Title: FOSL1 co-immunoprecipitation versus control IgG in human Th17 cells differentiated from cord blood

Naive CD4+ T cells from human umbilical cord blood were activated and polarized toward the Th17 fate for 72 hours with IL-6, IL-1β and TGF-β. FOSL1 was then immunoprecipitated from whole-cell lysates with a mouse antibody, and co-purifying proteins were compared with a mouse IgG control pull-down. FOSL1 is a FOS-family AP-1 transcription factor that pairs with JUN proteins and has been reported to restrain Th17 differentiation.

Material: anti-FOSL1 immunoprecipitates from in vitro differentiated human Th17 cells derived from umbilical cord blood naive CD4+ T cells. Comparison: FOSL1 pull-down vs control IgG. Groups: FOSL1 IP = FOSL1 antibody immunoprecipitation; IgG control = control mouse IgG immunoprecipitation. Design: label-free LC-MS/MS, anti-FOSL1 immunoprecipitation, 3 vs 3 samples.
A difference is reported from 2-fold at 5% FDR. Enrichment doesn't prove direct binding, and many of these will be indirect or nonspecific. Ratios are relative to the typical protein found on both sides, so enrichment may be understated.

Of 276 proteins compared, 103 were enriched.

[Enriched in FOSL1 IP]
gene	name	fold	consistent_replicates	q
MATR3	Matrin-3	22000-fold	3/3	3e-05
SFPQ	Splicing factor, proline- and glutamine-rich	16000-fold	3/3	1e-05
CLTC	Clathrin heavy chain 1	3700-fold	3/3	0.0005
LARP1	La-related protein 1	3600-fold	3/3	0.0001
PABPC1	Polyadenylate-binding protein 1	2800-fold	3/3	9e-05
ATXN2L	Ataxin-2-like protein	2200-fold	3/3	3e-05
PABPC4	Polyadenylate-binding protein 4	2000-fold	3/3	0.0002
G3BP2	Ras GTPase-activating protein-binding protein 2	1400-fold	3/3	2e-06
HNRNPUL1	Heterogeneous nuclear ribonucleoprotein U-like protein 1	1400-fold	3/3	0.001
NONO	Non-POU domain-containing octamer-binding protein	490-fold	3/3	0.0001
HNRNPK	Heterogeneous nuclear ribonucleoprotein K	480-fold	3/3	0.0001
CLTA	Clathrin light chain A	350-fold	3/3	9e-06
HNRNPA3	Heterogeneous nuclear ribonucleoprotein A3	210-fold	3/3	0.0004
YBX1	Y-box-binding protein 1	200-fold	3/3	9e-05
PRRC2C	Protein PRRC2C	190-fold	3/3	0.0009
DDX21	Nucleolar RNA helicase 2	140-fold	3/3	0.0004
DDX3X/DDX3Y	ATP-dependent RNA helicase DDX3X	120-fold	3/3	1e-05
RPS12	Small ribosomal subunit protein eS12	120-fold	3/3	0.0001
CLTB	Clathrin light chain B	110-fold	3/3	0.0001
RBM14	RNA-binding protein 14	110-fold	3/3	5e-05
ILF3	Interleukin enhancer-binding factor 3	97-fold	3/3	3e-05
HNRNPU	Heterogeneous nuclear ribonucleoprotein U	96-fold	3/3	0.003
HNRNPC/HNRNPCL2	Heterogeneous nuclear ribonucleoproteins C1/C2	93-fold	3/3	0.0002
HNRNPF	Heterogeneous nuclear ribonucleoprotein F	75-fold	3/3	1e-05
CLINT1	Clathrin interactor 1	74-fold	3/3	0.0001
RTCB	RNA-splicing ligase RtcB homolog	74-fold	3/3	4e-05
KHDRBS1	KH domain-containing, RNA-binding, signal transduction-associated protein 1	73-fold	3/3	3e-05
HNRNPM	Heterogeneous nuclear ribonucleoprotein M	69-fold	3/3	0.001
DDX1	ATP-dependent RNA helicase DDX1	40-fold	3/3	0.0008
AGO2	Protein argonaute-2	25-fold	3/3	0.004
PGAM5	Serine/threonine-protein phosphatase PGAM5, mitochondrial	21-fold	3/3	0.0001
RPS9	Small ribosomal subunit protein uS4	20-fold	3/3	0.0005
RPL10	Large ribosomal subunit protein uL16	19-fold	3/3	0.003
RPS2	Small ribosomal subunit protein uS5	15-fold	3/3	0.0004
RPLP2	Large ribosomal subunit protein P2	9.3-fold	3/3	0.002
RPS15A	Small ribosomal subunit protein uS8	7.4-fold	3/3	0.005
ESPL1	Separin	6.8-fold	3/3	0.005
HDAC2	Histone deacetylase 2	6.8-fold	3/3	0.001
RPS20	Small ribosomal subunit protein uS10	6.5-fold	3/3	0.0005
EIF4E	Eukaryotic translation initiation factor 4E	6.2-fold	3/3	0.002
RPL31	Large ribosomal subunit protein eL31	5.3-fold	3/3	0.0005
RPS6	Small ribosomal subunit protein eS6	4.9-fold	3/3	0.007
RPS3	Small ribosomal subunit protein uS3	3.8-fold	3/3	0.0009
SLC25A5/SLC25A4	ADP/ATP translocase 2	3.5-fold	3/3	0.001
SERBP1	SERPINE1 mRNA-binding protein 1	3.4-fold	3/3	0.006
FUS	RNA-binding protein FUS	3.1-fold	3/3	0.03
PGAM1/PGAM2	Phosphoglycerate mutase 1	3-fold	3/3	0.01
RPLP0P6/RPLP0	Putative ribosomal protein uL10-like	2.7-fold	3/3	0.009
NCL	Nucleolin	2.7-fold	3/3	0.02
RPS3A	Small ribosomal subunit protein eS1	2.5-fold	3/3	0.02
H1-4	Histone H1.4	2.5-fold	3/3	0.01
RCC2	Protein RCC2	2.4-fold	3/3	0.01
RPS13	Small ribosomal subunit protein uS15	2.3-fold	3/3	0.02
RPS28	Small ribosomal subunit protein eS28	2.3-fold	3/3	0.01
HNRNPA2B1	Heterogeneous nuclear ribonucleoproteins A2/B1	2.3-fold	3/3	0.04

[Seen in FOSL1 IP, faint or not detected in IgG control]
gene	name	replicates_detected
TFG	Protein TFG	3/3
XRN1	5'-3' exoribonuclease 1	3/3
CAPRIN1	Caprin-1	3/3
SYNCRIP	Heterogeneous nuclear ribonucleoprotein Q	3/3
ELAVL1	ELAV-like protein 1	3/3
FAM120A	Constitutive coactivator of PPAR-gamma-like protein 1	3/3
RTRAF	RNA transcription, translation and transport factor protein	3/3
DDX17	Probable ATP-dependent RNA helicase DDX17	3/3
CCAR2	Cell cycle and apoptosis regulator protein 2	3/3
DHX30	ATP-dependent RNA helicase DHX30	3/3
IGF2BP3	Insulin-like growth factor 2 mRNA-binding protein 3	3/3
FXR2	RNA-binding protein FXR2	3/3
DHX9	ATP-dependent RNA helicase A	3/3
FAM98A	Protein FAM98A	3/3
ILF2	Interleukin enhancer-binding factor 2	3/3
SMARCC1	SWI/SNF complex subunit SMARCC1	3/3
ARID1B	AT-rich interactive domain-containing protein 1B	3/3
YBX3	Y-box-binding protein 3	3/3
JUNB	Transcription factor JunB	3/3
APOBEC3G	DNA dC->dU-editing enzyme APOBEC-3G	3/3
EIF4G1	Eukaryotic translation initiation factor 4 gamma 1	3/3
FMR1	Fragile X messenger ribonucleoprotein 1	3/3
RBMX/RBMXL1	RNA-binding motif protein, X chromosome	3/3
DHX36	ATP-dependent DNA/RNA helicase DHX36	3/3
SMARCE1	SWI/SNF-related matrix-associated actin-dependent regulator of chromatin subfamily E member 1	3/3
HNRNPR	Heterogeneous nuclear ribonucleoprotein R	3/3
AP2A1	AP-2 complex subunit alpha-1	3/3
ATXN2	Ataxin-2	3/3
FOSL1	Fos-related antigen 1	3/3
PRKRA	Interferon-inducible double-stranded RNA-dependent protein kinase activator A	3/3
ASPSCR1	Tether containing UBX domain for GLUT4	3/3
CASC3	Protein CASC3	3/3
AP2B1	AP-2 complex subunit beta	3/3
PSPC1	Paraspeckle component 1	3/3
SMARCA2	SWI/SNF-related matrix-associated actin-dependent regulator of chromatin subfamily A member 2	3/3
PURA	Transcriptional activator protein Pur-alpha	3/3
USP10	Ubiquitin carboxyl-terminal hydrolase 10	3/3
FUBP3	Far upstream element-binding protein 3	3/3
TNRC6B	Trinucleotide repeat-containing gene 6B protein	3/3
NCBP1	Nuclear cap-binding protein subunit 1	3/3
MIDEAS	Mitotic deacetylase-associated SANT domain protein	3/3
KLHL12	Kelch-like protein 12	3/3
COL1A1	Collagen alpha-1(I) chain	3/3
STAU2	Double-stranded RNA-binding protein Staufen homolog 2	3/3
RPLP1	Large ribosomal subunit protein P1	3/3
YTHDF1	YTH domain-containing family protein 1	3/3
MCRIP1	Mapk-regulated corepressor-interacting protein 1	3/3
STAU1	Double-stranded RNA-binding protein Staufen homolog 1	3/3

The enriched proteins are dominated by RNA-binding factors: paraspeckle components (MATR3, SFPQ, NONO, RBM14), poly(A)-binding proteins with LARP1, many hnRNPs, and stress-granule proteins such as G3BP2, ATXN2L and CAPRIN1. All three clathrin chains (CLTC, CLTA, CLTB) and CLINT1 are also strongly enriched. Co-purification in a pull-down does not show direct binding, and large RNA-protein assemblies can be carried along together.